**SM 42:3**

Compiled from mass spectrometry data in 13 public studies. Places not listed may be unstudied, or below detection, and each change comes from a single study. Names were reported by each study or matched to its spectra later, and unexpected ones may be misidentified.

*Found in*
  blood plasma (Homo sapiens); 3 studies
  blood plasma (Mus musculus); 2 studies
  blood plasma (Canis lupus familiaris); 1 study
  umbilical cord blood plasma (Homo sapiens); 1 study
  cord blood plasma (Homo sapiens); 1 study
  adipose stem cells (Homo sapiens); 1 study
  Hep3B cells (Homo sapiens); 1 study
  HT-1080 cells (Homo sapiens); 1 study
  lung airways (Mus musculus); 1 study
  heart ventricle (Mus musculus); 1 study

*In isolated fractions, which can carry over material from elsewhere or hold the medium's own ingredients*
  blood plasma, lipoprotein fractions (Mus musculus); 1 study

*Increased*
  dnPI3K transgene (homozygous) vs non-transgenic, males [atria of approximately 20-week-old male FVB/N mice]: 1.5-fold (n=7)
  infarct region 3 h after ischemia/reperfusion vs sham control [left ventricle heart tissue of mice]: 1.6-fold (n=6)
  infarct region 24 h after ischemia/reperfusion vs sham control [left ventricle heart tissue of mice]: 2.7-fold (n=6)
  infarct region 3 days after ischemia/reperfusion vs sham control [left ventricle heart tissue of mice]: 4.5-fold (n=6)
  infarct region 7 days after ischemia/reperfusion vs sham control [left ventricle heart tissue of mice]: 3.1-fold (n=6)
  border region 3 days after ischemia/reperfusion vs sham control [left ventricle heart tissue of mice]: 4.5-fold (n=6)
  dilated cardiomyopathy vs non-transgenic, both on standard chow [ventricles of 26-week-old female mice]: 1.9-fold (n=8)
  dilated cardiomyopathy vs non-transgenic, both on standard chow [ventricles of 26-week-old male mice]: 2.1-fold (n=7)

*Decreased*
  alkylglycerol diet vs standard chow, in dilated cardiomyopathy [blood plasma of 26-week-old female mice]: 2.3-fold (n=7)
  alkylglycerol diet vs standard chow, in non-transgenic mice [blood plasma of 26-week-old female mice]: 3.2-fold (n=11)
  alkylglycerol diet vs standard chow, in dilated cardiomyopathy [blood plasma of 26-week-old male mice]: 1.7-fold (n=8)

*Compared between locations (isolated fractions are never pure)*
  infarct vs remote region 3 days after ischemia/reperfusion [left ventricle heart tissue of mice]: 2.3-fold higher (n=6)
  infarct vs remote region 7 days after ischemia/reperfusion [left ventricle heart tissue of mice]: 2.4-fold higher (n=6)